Title: Human HFFF-TERT fibroblasts infected with modified vaccinia Ankara for 18 h under cytosine arabinoside, compared with mock infection [1-296 of 593]

Telomerase-immortalised human foreskin fibroblasts were infected with modified vaccinia Ankara (MVA), an attenuated vaccinia strain used as the mpox and smallpox vaccine, in the presence of cytosine arabinoside (AraC). AraC blocks viral DNA replication, so the virus can express its early genes but expresses few post-replicative genes. MVA does not complete its replication cycle in human cells. The comparison is against mock-infected fibroblasts harvested at 12 h.

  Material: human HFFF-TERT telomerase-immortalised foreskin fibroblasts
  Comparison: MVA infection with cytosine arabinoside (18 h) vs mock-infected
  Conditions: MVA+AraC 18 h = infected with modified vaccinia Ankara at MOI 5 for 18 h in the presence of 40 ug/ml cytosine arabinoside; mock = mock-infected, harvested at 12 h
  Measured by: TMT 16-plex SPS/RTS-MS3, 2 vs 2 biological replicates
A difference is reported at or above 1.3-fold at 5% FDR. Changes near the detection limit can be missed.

Of 5593 proteins tested, 223 were higher and 370 lower in “MVA+AraC 18 h” than in “mock”.

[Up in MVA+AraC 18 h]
Uracil-DNA glycosylase (OPG116): 93-fold; Protein G3 (ACAM3000_MVA_071): 82-fold; Thymidine kinase (OPG101): 42-fold; Late gene transcription factor VLTF-4 (MVA095): 42-fold; Soluble interferon-gamma receptor-like (ACAM3000_MVA_176): 36-fold; Putative 20.8k protein (MVA017): 36-fold; Putative 49.8k protein (MVA074): 35-fold; EEV glycoprotein (MVA144): 33-fold; Putative 43.1k protein (MVA117): 30-fold; 30 kDa secreted glycoprotein (MVA153): 30-fold; 2'-5'-oligoadenylate synthase-like protein (OASL) from Homo sapiens: 29-fold; 30k DNA binding phosphoprotein (MVA064): 29-fold; Telomere-binding protein OPG077 (OPG077): 29-fold; DNA-directed RNA polymerase 18 kDa subunit (OPG119): 29-fold; Double-stranded RNA binding protein (MVA050): 28-fold; Interleukin-6 (IL6) from Homo sapiens: 26-fold; Late protein OPG112 (OPG112): 26-fold; Protein K7 (OPG044): 25-fold; Putative 27.6k protein (MVA159): 25-fold; Interleukin-18-binding protein (MVA008): 24-fold; 39kDa core protein (MVA115): 22-fold; Protein F7 (MVA036): 22-fold; Ribonucleoside-diphosphate reductase large subunit (OPG080): 22-fold; Late transcription factor 1 (OPG093): 21-fold; B1 kinase (OPG187): 20-fold.
Interferon-induced protein with tetratricopeptide repeats 2 (IFIT2) from Homo sapiens: 20-fold; Putative 14.4k protein (MVA142): 19-fold; Protein OPG185 (OPG185): 18-fold; Protein A49 (MVA162R): 17-fold; Viral late gene transcription factor 2 (VLTF2): 17-fold; DNA-directed RNA polymerase 30 kDa polypeptide (OPG066): 17-fold; IFN-alpha/beta-receptor-like secreted glycoprotein (ACAM3000_MVA_187): 16-fold; Prostaglandin G/H synthase 2 (PTGS2) from Homo sapiens: 15-fold; RNA helicase NPH-II (OPG084): 14-fold; 25 kDa major core protein (MVA083): 14-fold; Putative 8.8k protein (MVA156): 14-fold; Interferon-induced protein 44 (IFI44) from Homo sapiens: 14-fold; Putative 39.6k protein (MVA185): 14-fold; Viral late gene transcription factor 3 (OPG127): 14-fold; Protein E5 (ACAM3000_MVA_052): 14-fold; DNA-directed RNA polymerase 35 kDa subunit (RPO35): 14-fold; 3 beta-hydroxysteroid dehydrogenase/Delta 5-->4-isomerase (OPG174): 14-fold; Interferon-stimulated gene 20 kDa protein (ISG20) from Homo sapiens: 13-fold; Poly(A) polymerase catalytic subunit (OPG063): 13-fold; Ankyrin-like (MVA174): 13-fold; DNA-directed RNA polymerase 147 kDa polypeptide (OPG105): 13-fold; Ribonucleoside-diphosphate reductase small chain (OPG048): 13-fold; Deoxyuridine 5'-triphosphate nucleotidohydrolase (OPG046): 13-fold; Virion membrane protein A16 (MVA127L): 12-fold; Entry-fusion complex protein OPG094 (OPG094): 12-fold.
DNA ligase (OPG180): 11-fold; DNA polymerase processivity factor component A20 (MVA132R): 11-fold; Virion protein (ACAM3000_MVA_085): 11-fold; Expressed protein with predicted Mr of 66,700 (MVA053): 11-fold; Primase D5 (MVA102): 11-fold; mRNA-capping enzyme catalytic subunit (OPG113): 11-fold; Interferon antagonist OPG027 (OPG027): 11-fold; Superinfection exclusion protein (OPG040): 11-fold; IMV heparin binding surface protein (MVA093): 11-fold; Alpha-amanitin sensitive protein (MVA021): 10-fold; DNA-directed RNA polymerase 7 kDa subunit (OPG090): 10-fold; Putative 29.8k protein (MVA148): 10-fold; mRNA-capping enzyme regulatory subunit (MVA109L): 10-fold; DNA polymerase (OPG071): 10-fold; 25 kDa core protein OPG138 (OPG138): 10-fold; EEV glycoprotein (MVA145): 10-fold; DNA-directed RNA polymerase 19 kDa subunit (OPG131): 9.9-fold; Scaffold protein OPG125 (OPG125): 9.9-fold; DNA-directed RNA polymerase 133 kDa polypeptide (RPO132): 9.7-fold; IBT-dependent protein (MVA072): 9.6-fold; 23k IMV membrane protein (MVA128): 9.6-fold; Interferon-induced protein with tetratricopeptide repeats 3 (IFIT3) from Homo sapiens: 9.6-fold; Putative 8.5k protein (MVA179): 9.6-fold; Entry-fusion complex associated protein OPG095 (OPG099): 9.3-fold; Intermediate transcription factor 3 large subunit (VITF3L): 9-fold.
Membrane glycoprotein (MVA155): 8.7-fold; DNA nicking-joining enzyme (MVA025): 8.6-fold; Major core protein 4a precursor (ACAM3000_MVA_121): 8.6-fold; Profilin (MVA154R): 8.6-fold; DNA-directed RNA polymerase subunit (MVA088): 8.3-fold; Major core protein 4b (MVA114): 8.3-fold; IActA-like proline repeat-containing protein (MVA037): 8.1-fold; Pox_I6 domain-containing protein (ACAM3000_MVA_033): 8-fold; Zinc finger CCCH-type antiviral protein 1 (ZC3HAV1) from Homo sapiens: 7.8-fold; Immune evasion protein OPG047 (OPG047): 7.8-fold; Glutaredoxin-1 (OPG075): 7.8-fold; Membrane protein (MVA055): 7.2-fold; Protein tyrosine/serin phosphatase (MVA091): 7.2-fold; Protein F16 (MVA046): 7.1-fold; Protein OPG056 (OPG056): 7.1-fold; Putative 14.9k protein (MVA058): 7-fold; 14k membrane protein (MVA138): 6.9-fold; 16.9k structural protein (MVA099): 6.8-fold; Metalloendopeptidase OPG085 (OPG085): 6.8-fold; RNA polymerase-associated transcription-specificity factor RAP94 (RAP94): 6.7-fold; Transcript termination protein A18 (MVA129R): 6.6-fold; Early transcription factor 70 kDa subunit (OPG118): 6.4-fold; Nucleoside triphosphatase I (NPH1): 6.4-fold; Thymidylate kinase (TMK): 6.4-fold; Putative 85.9k protein (MVA049): 6.3-fold.
Pseudokinase OPG198 (OPG198): 6.2-fold; Putative 8.9k protein (MVA113): 6.1-fold; DNA topoisomerase 1B (TOP1): 6-fold; Virion membrane protein OPG135 (OPG135): 6-fold; Protein C10 (MVA006L): 5.9-fold; Cap-specific mRNA (nucleoside-2'-O-)-methyltransferase (OPG102): 5.6-fold; Antiviral innate immune response effector IFIT1 (IFIT1) from Homo sapiens: 5.3-fold; Early transcription factor 82 kDa subunit (OPG133): 5.3-fold; Topoisomerase II (MVA068): 5-fold; Envelope phospholipase OPG057 (OPG057): 4.9-fold; EEV membrane protein (MVA147): 4.8-fold; Interferon-induced helicase C domain-containing protein 1 (IFIH1) from Homo sapiens: 4.7-fold; 11k DNA binding phosphoprotein (MVA047): 4.6-fold; Glutaredoxin-2 (OPG088): 4.5-fold; Protein OPG097 (ACAM3000_MVA_082): 4.3-fold; Antiviral innate immune response receptor RIG-I (RIGI) from Homo sapiens: 4.3-fold; Holliday junction resolvase (MVA133R): 4.3-fold; Protein OPG146 (OPG146): 4.2-fold; Assembly protein G7 (MVA077L): 4.2-fold; Serine/threonine-protein kinase 2 (OPG054): 4-fold; Protein OPG137 (OPG137): 4-fold; Protein OPG190 (OPG190): 4-fold; Ankyrin repeat protein B18 (MVA186R): 3.9-fold; Interferon-induced GTP-binding protein Mx1 (MX1) from Homo sapiens: 3.8-fold; CPXV078 protein (ACAM3000_MVA_059): 3.7-fold.
Ceruloplasmin (CP) from Homo sapiens: 3.4-fold; GTP-binding protein RAD (RRAD) from Homo sapiens: 3.4-fold; Protein EURL homolog (EURL) from Homo sapiens: 3.3-fold; Sulfhydryl oxidase (MVA057): 3.2-fold; Core protein OPG115 (OPG115): 3.1-fold; Putative 18.2k protein (MVA019): 3-fold; Putative 30.8k protein (MVA143): 3-fold; Tumor necrosis factor receptor superfamily member 12A (TNFRSF12A) from Homo sapiens: 2.9-fold; Heme oxygenase 1 (HMOX1) from Homo sapiens: 2.8-fold; Ubiquitin-like protein ISG15 (ISG15) from Homo sapiens: 2.7-fold; Thrombospondin-4 (THBS4) from Homo sapiens: 2.6-fold; Rho-related GTP-binding protein RhoE (RND3) from Homo sapiens: 2.6-fold; DnaJ homolog subfamily B member 4 (DNAJB4) from Homo sapiens: 2.6-fold; Protein OPG050 (OPG050): 2.5-fold; Pro-vaccinia growth factor (OPG019): 2.5-fold; Superoxide dismutase [Mn], mitochondrial (SOD2) from Homo sapiens: 2.4-fold; 21kDa protein (MVA175): 2.3-fold; Pigment epithelium-derived factor (SERPINF1) from Homo sapiens: 2.3-fold; Probable ribonuclease ZC3H12C (ZC3H12C) from Homo sapiens: 2.3-fold; Adenosine 3'-phospho 5'-phosphosulfate transporter 1 (SLC35B2) from Homo sapiens: 2.2-fold; Nocturnin (NOCT) from Homo sapiens: 2.2-fold; CCN family member 2 (CCN2) from Homo sapiens: 2.2-fold; Apolipoprotein E (APOE) from Homo sapiens: 2.1-fold.

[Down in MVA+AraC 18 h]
Procollagen C-endopeptidase enhancer 1 (PCOLCE): 6.9-fold; Collagen alpha-1(I) chain (COL1A1): 6.2-fold; Melanoma-associated antigen D1 (MAGED1): 5.6-fold; Stearoyl-CoA desaturase (SCD): 5.5-fold; Cell division cycle protein 20 homolog (CDC20): 5.4-fold; SPARC (SPARC): 5.4-fold; Collagen alpha-2(I) chain (COL1A2): 4.7-fold; F-box only protein 22 (FBXO22): 4.6-fold; Follistatin-related protein 1 (FSTL1): 4-fold; Protein zer-1 homolog (ZER1): 3.9-fold.
Metalloproteinase inhibitor 1 (TIMP1): 3.9-fold; Acyl-CoA 6-desaturase (FADS2): 3.9-fold; Mannan-binding lectin serine protease 1 (MASP1): 3.8-fold; Laminin subunit alpha-2 (LAMA2): 3.6-fold; Retrotransposon Gag-like protein 8C (RTL8C): 3.5-fold; Cytochrome b-245 light chain (CYBA): 3.5-fold; Insulin-like growth factor-binding protein 7 (IGFBP7): 3.5-fold; Lumican (LUM): 3.4-fold; Putative coiled-coil-helix-coiled-coil-helix domain-containing protein CHCHD2P9, mitochondrial (CHCHD2P9): 3.2-fold; Collagen alpha-1(II) chain (COL2A1): 3.2-fold.
Collagen alpha-1(III) chain (COL3A1): 3.1-fold; Collagen alpha-1(XII) chain (COL12A1): 3.1-fold; Integrin beta-like protein 1 (ITGBL1): 3.1-fold; Biglycan (BGN): 3-fold; Cdc42 effector protein 3 (CDC42EP3): 3-fold; Semaphorin-7A (SEMA7A): 3-fold; Transcription factor JunD (JUND): 3-fold; PHD finger protein 19 (PHF19): 3-fold; Extracellular matrix protein 1 (ECM1): 2.9-fold; Ubiquitin-conjugating enzyme E2 C (UBE2C): 2.9-fold.
Sushi, von Willebrand factor type A, EGF and pentraxin domain-containing protein 1 (SVEP1): 2.9-fold; Fibrillin-1 (FBN1): 2.8-fold; Protein Spindly (SPDL1): 2.7-fold; Twisted gastrulation protein homolog 1 (TWSG1): 2.6-fold; Complement C1r subcomponent (C1R): 2.6-fold; Growth arrest-specific protein 6 (GAS6): 2.6-fold; Centrosomal protein of 78 kDa (CEP78): 2.6-fold; Uncharacterized protein C3orf38 (C3orf38): 2.6-fold; Thrombospondin-1 (THBS1): 2.6-fold; S phase cyclin A-associated protein in the endoplasmic reticulum (SCAPER): 2.6-fold.
Legumain (LGMN): 2.6-fold; Kinesin-like protein KIF18B (KIF18B): 2.6-fold; Fibrillin-2 (FBN2): 2.5-fold; Thrombospondin-2 (THBS2): 2.5-fold; Alpha-protein kinase 2 (ALPK2): 2.5-fold; Olfactomedin-like protein 3 (OLFML3): 2.4-fold; Breast cancer type 2 susceptibility protein (BRCA2): 2.4-fold; Procathepsin L (CTSL): 2.4-fold; Laminin subunit alpha-1 (LAMA1): 2.4-fold; Amyloid-beta precursor protein (APP): 2.3-fold.
Renin receptor (ATP6AP2): 2.3-fold; Collagen alpha-1(V) chain (COL5A1): 2.3-fold; Transmembrane protein 248 (TMEM248): 2.3-fold; Glypican-1 (GPC1): 2.3-fold; Transcription termination factor 3, mitochondrial (MTERF3): 2.3-fold; Ubiquitin-like protein 5 (UBL5): 2.2-fold; Histone deacetylase 5 (HDAC5): 2.2-fold; Uncharacterized protein C14orf119 (C14orf119): 2.2-fold; Collagen alpha-1(XVIII) chain (COL18A1): 2.2-fold; Cysteine-rich motor neuron 1 protein (CRIM1): 2.2-fold.
Decorin (DCN): 2.2-fold; CUE domain-containing protein 2 (CUEDC2): 2.2-fold; Pleckstrin homology-like domain family A member 3 (PHLDA3): 2.2-fold; Laminin subunit beta-2 (LAMB2): 2.1-fold; Nucleotide exchange factor SIL1 (SIL1): 2.1-fold; Microtubule cross-linking factor 2 (MTCL2): 2.1-fold; Collagen alpha-1(XI) chain (COL11A1): 2.1-fold; Golgi apparatus protein 1 (GLG1): 2.1-fold; Cip1-interacting zinc finger protein (CIZ1): 2.1-fold; DNA-directed RNA polymerase, mitochondrial (POLRMT): 2.1-fold.
Fanconi anemia group D2 protein (FANCD2): 2.1-fold; tRNA-splicing endonuclease subunit Sen34 (TSEN34): 2.1-fold; Protein timeless homolog (TIMELESS): 2.1-fold; T-box transcription factor TBX3 (TBX3): 2.1-fold; Trans-Golgi network integral membrane protein 2 (TGOLN2): 2-fold; Collagen alpha-1(XIV) chain (COL14A1): 2-fold; Sphingomyelin phosphodiesterase (SMPD1): 2-fold; Cathepsin K (CTSK): 2-fold; Plasminogen activator inhibitor 1 (SERPINE1): 2-fold; Squalene synthase (FDFT1): 2-fold.
Lon protease homolog 2, peroxisomal (LONP2): 2-fold; Interferon regulatory factor 2-binding protein 2 (IRF2BP2): 2-fold; Autotaxin (ENPP2): 2-fold; 5'-3' exonuclease PLD3 (PLD3): 2-fold; Integral membrane protein 2B (ITM2B): 2-fold; Inactive glycosyltransferase 25 family member 3 (CERCAM): 2-fold; Matrix remodeling-associated protein 8 (MXRA8): 2-fold; Endosialin (CD248): 2-fold; Phytanoyl-CoA dioxygenase, peroxisomal (PHYH): 2-fold; Golgi membrane protein 1 (GOLM1): 2-fold.
Pleiotrophin (PTN): 2-fold; Rho GTPase-activating protein 7 (DLC1): 1.9-fold; Polycomb group RING finger protein 2 (PCGF2): 1.9-fold; Peroxidasin homolog (PXDN): 1.9-fold; E3 ubiquitin/ISG15 ligase TRIM25 (TRIM25): 1.9-fold; CAP-Gly domain-containing linker protein 4 (CLIP4): 1.9-fold; THAP domain-containing protein 11 (THAP11): 1.9-fold; Sentrin-specific protease 6 (SENP6): 1.9-fold; Pericentrin (PCNT): 1.9-fold; Lymphoid-specific helicase (HELLS): 1.9-fold.
Voltage-gated monoatomic cation channel TMEM109 (TMEM109): 1.9-fold; Kelch domain-containing protein 2 (KLHDC2): 1.9-fold; Ankyrin repeat domain-containing protein 11 (ANKRD11): 1.9-fold; Transcription initiation factor TFIID subunit 6 (TAF6): 1.9-fold; Mitogen-activated protein kinase kinase kinase 6 (MAP3K6): 1.9-fold; Ubiquitin-conjugating enzyme E2 S (UBE2S): 1.9-fold; Mortality factor 4-like protein 1 (MORF4L1): 1.9-fold; Angiopoietin-related protein 2 (ANGPTL2): 1.8-fold; Serpin B7 (SERPINB7): 1.8-fold; G patch domain-containing protein 4 (GPATCH4): 1.8-fold.
Polyhomeotic-like protein 2 (PHC2): 1.8-fold; Slit homolog 2 protein (SLIT2): 1.8-fold; Centrosomal protein of 131 kDa (CEP131): 1.8-fold; Replication termination factor 2 (RTF2): 1.8-fold; Alanine aminotransferase 2 (GPT2): 1.8-fold; E3 ubiquitin-protein ligase UHRF1 (UHRF1): 1.8-fold; Pentatricopeptide repeat-containing protein 1, mitochondrial (PTCD1): 1.8-fold; E3 ubiquitin-protein ligase TRIM32 (TRIM32): 1.8-fold; Male-enhanced antigen 1 (MEA1): 1.8-fold; Cathepsin B (CTSB): 1.8-fold.
Tyrosine-protein kinase JAK1 (JAK1): 1.8-fold; Retinoblastoma-like protein 1 (RBL1): 1.8-fold; Fanconi anemia group I protein (FANCI): 1.8-fold; Peptidyl-prolyl cis-trans isomerase FKBP8 (FKBP8): 1.8-fold; Ubiquitin carboxyl-terminal hydrolase 53 (USP53): 1.8-fold; Centrosomal protein of 57 kDa (CEP57): 1.8-fold; Progesterone-induced-blocking factor 1 (PIBF1): 1.8-fold; 72 kDa type IV collagenase (MMP2): 1.8-fold; Carboxypeptidase D (CPD): 1.7-fold; Nidogen-1 (NID1): 1.7-fold.
Nidogen-2 (NID2): 1.7-fold; Bis(monoacylglycero)phosphate synthase CLN5 (CLN5): 1.7-fold; Laminin subunit gamma-1 (LAMC1): 1.7-fold; Fibulin-1 (FBLN1): 1.7-fold; Leydig cell tumor 10 kDa protein homolog (C19orf53): 1.7-fold; RING-type E3 ubiquitin-protein ligase PPIL2 (PPIL2): 1.7-fold; Polypeptide N-acetylgalactosaminyltransferase 5 (GALNT5): 1.7-fold; DNA (cytosine-5)-methyltransferase 1 (DNMT1): 1.7-fold; Eukaryotic elongation factor 2 kinase (EEF2K): 1.7-fold; Leucine zipper putative tumor suppressor 2 (LZTS2): 1.7-fold.
Refilin-B (RFLNB): 1.7-fold; Centrosomal protein of 55 kDa (CEP55): 1.7-fold; Retinoic acid receptor RXR-beta (RXRB): 1.7-fold; Influenza virus NS1A-binding protein (IVNS1ABP): 1.7-fold; Collagen alpha-2(VI) chain (COL6A2): 1.7-fold; Coiled-coil domain-containing protein 80 (CCDC80): 1.7-fold; 45 kDa calcium-binding protein (SDF4): 1.7-fold; FIGNL1-interacting regulator of recombination and mitosis (FIRRM): 1.7-fold.

Besides the many viral proteins, interferon-induced and inflammatory host proteins such as OASL, IFIT2 and IL-6 rise, consistent with innate sensing that the virus fails to suppress when late gene expression is blocked. On the lower side, secreted extracellular-matrix proteins typical of fibroblasts (type I and III collagens, SPARC, lumican, biglycan, PCOLCE) fall. Some viral proteins normally made late in infection are still detected, which may reflect incoming virions or incomplete inhibition by AraC.